Title: ARMCX4 – Armadillo repeat-containing X-linked protein 4, Homo sapiens

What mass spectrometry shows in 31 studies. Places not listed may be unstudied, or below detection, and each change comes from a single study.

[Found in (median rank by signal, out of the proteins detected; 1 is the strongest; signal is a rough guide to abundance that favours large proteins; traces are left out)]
  D283 Med cells [rank 2600 of 9600 (1 study)]
  decidua [rank 1200 of 1900 (1 study)]
  embryoid bodies [rank 3000 of 7200 (1 study)]
  IMR-90 cells [rank 3700 of 8100 (1 study)]
  mesenchymal stem cells [rank 3700 of 6300 (1 study)]
  foreskin fibroblasts [rank 4300 of 7200 (1 study)]
  embryonic stem cells [rank 5100 of 9300 (2 studies, 3400 to 6700)]
  1BR3-hTERT cells [rank 4500 of 7400 (1 study)]
  KCNR cells [rank 5100 of 8700 (1 study)]
  MAST109 cells [rank 5200 of 8700 (1 study)]
  Mast97 cells [rank 5200 of 8700 (1 study)]
  MelJuSo cells [rank 4700 of 6700 (1 study)]
  iPSC-derived neural cells [rank 5300 of 8300 (1 study)]
  kidney tubular epithelial cells [rank 5600 of 9200 (1 study)]
  induced pluripotent stem cells [rank 5100 of 7800 (7 studies, 2200 to 5300)]
  SH-SY5Y cells [rank 5800 of 8700 (1 study)]
  Merkel cell carcinoma xenograft tumor (Homo sapiens with Mus musculus) [rank 7200 of 11000 (1 study)]

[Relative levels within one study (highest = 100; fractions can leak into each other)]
  bone cancer cell lines 100, soft tissue cancer cell lines 36, autonomic ganglia cancer cell lines 27, thyroid cancer cells 11
  induced pluripotent stem cells 100, embryoid bodies 72, foreskin fibroblasts 40
  induced pluripotent stem cells 100, RKO cells 16, HT-29 cells 11
  embryonic stem cells 100, embryoid bodies 67, foreskin fibroblasts 52

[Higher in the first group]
  patient-derived GNS166 glioma stem cells cultured as adherent neural stem cell cultures; 5 µM FRB44 vs untreated: 2.3-fold (n=4)
  patient-derived GNS166 glioma stem cells cultured as adherent neural stem cell cultures; 5 µM FRB56 vs untreated: 2.1-fold (n=4)
  human HEK cells with inducible His-tagged SPG7; doxycycline-induced SPG7 E409Q vs uninduced (DMSO): 1.8-fold (n=5)

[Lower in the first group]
  10-week cortical organoids differentiated from human induced pluripotent stem cells vs human induced pluripotent stem cells (UCLiOO017-A-1 line); cortical organoids (IDMA medium) vs undifferentiated iPSCs: quantified only in iPSC (n=3)
  embryoid bodies differentiated from human hi12 iPSCs vs human hi12 induced pluripotent stem cells; embryoid bodies vs iPSCs: 1.4-fold (n=3)
  embryoid bodies differentiated from human HS980 embryonic stem cells vs human HS980 embryonic stem cells; embryoid body differentiation vs undifferentiated stem cells: 1.5-fold (n=3)
  human HMC3 microglial cells; narciclasine (24 h) vs DMSO: 1.7-fold (n=3)
  proliferative early-passage human IMR90 lung fibroblasts; Inflachromene (5 days) vs untreated: 1.9-fold (n=3)
  induced hepatocytes differentiated from human iPSCs in culture vs human induced pluripotent stem cells; induced hepatocytes vs iPSCs, both control: 5.5-fold (n=5)
  H9 human embryonic stem cells differentiating into induced neurons by NGN2 induction; day 2 vs day 0 of neuronal differentiation: 1.3-fold (n=2)
  H9 human embryonic stem cells differentiating into induced neurons by NGN2 induction; day 4 vs day 0 of neuronal differentiation: 1.6-fold (n=2)
  H9 human embryonic stem cells differentiating into induced neurons by NGN2 induction; day 6 vs day 0 of neuronal differentiation: 2.3-fold (n=2)
  H9 human embryonic stem cells differentiating into induced neurons by NGN2 induction; day 8 vs day 0 of neuronal differentiation: 1.8-fold (n=2); this study has 2 more such comparisons
  human iPSC-derived cells carrying doxycycline-inducible NGN2, cultured feeder-free; day 7 of neuronal induction vs undifferentiated iPSCs: 1.6-fold (n=3)
  human iPSC-derived cells carrying doxycycline-inducible NGN2, cultured feeder-free; day 14 of neuronal induction vs undifferentiated iPSCs: 1.7-fold (n=3)
  human induced pluripotent stem cells differentiated into keratinocytes in culture; passage 0 vs day 17 of differentiation: 4.6-fold (n=5)
  human KOLF2.1J iPSCs differentiated into neurons in culture; day 3 of neuronal differentiation vs undifferentiated iPSCs: 5.9-fold (n=5)
  human KOLF2.1J iPSCs differentiated into neurons in culture; day 7 of neuronal differentiation vs undifferentiated iPSCs: 3-fold (n=5)
  human KOLF2.1J iPSCs differentiated into neurons in culture; day 10 of neuronal differentiation vs undifferentiated iPSCs: 2.2-fold (n=5)
  human KOLF2.1J iPSCs differentiated into neurons in culture; day 14 of neuronal differentiation vs undifferentiated iPSCs: 2.2-fold (n=5); this study has 2 more such comparisons
  human iPSC-derived (KOLF2.1J) neurons differentiated for 21 days; HSV-1 (MOI 1, 5 days) vs mock infection: 2.1-fold (n=3)
  human Ff-I01 iPSCs differentiated into hepatocyte-like cells in 2D culture; day 21 of differentiation vs day 0 iPSCs: 2.3-fold (n=3)

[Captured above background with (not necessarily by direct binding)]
  anti-FLAG pull-downs from nuclear extract of human induced pluripotent stem cells; MBD3-3xFLAG pull-down vs untagged control pull-down: quantified only in MBD3-FLAG (n=3)
  anti-HA pull-downs from human SK-N-BE2 neuroblastoma cells expressing HA-tagged proteins; HA-NPHP4 wild-type pull-down vs HA-GFP alone: quantified only in NPHP4 WT (n=4)
  anti-HA pull-downs from human SK-N-BE2 neuroblastoma cells expressing HA-tagged proteins; HA-NPHP4 S862N pull-down vs HA-GFP alone: quantified only in NPHP4 S862N (n=4)
  BioID proximity-labelled proteins from human T-REx HEK293 cells; NS2A BioID vs negative control: 7.1-fold (n=3)
  APEX2 proximity-labelling streptavidin pull-downs from human U2OS Flp-In T-REx cells expressing mitochondria-anchored FRB-FIS1; APEX2-ULK1-K46I vs APEX2 alone, both tethered to mitochondria: 3.1-fold (n=3)

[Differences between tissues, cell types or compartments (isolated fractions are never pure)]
  Homo sapiens; fibroblasts vs iPSCs: 2.5-fold lower (n=3)
  Homo sapiens; foreskin fibroblasts vs H9 embryonic stem cells: 1.4-fold lower (n=3)
  Homo sapiens; foreskin fibroblasts vs HS980 embryonic stem cells: 1.9-fold lower (n=3)
  Homo sapiens; HT-29 cells vs iPSCs: 9.2-fold lower (n=3)
  Homo sapiens; RKO cells vs iPSCs: 6.2-fold lower (n=3)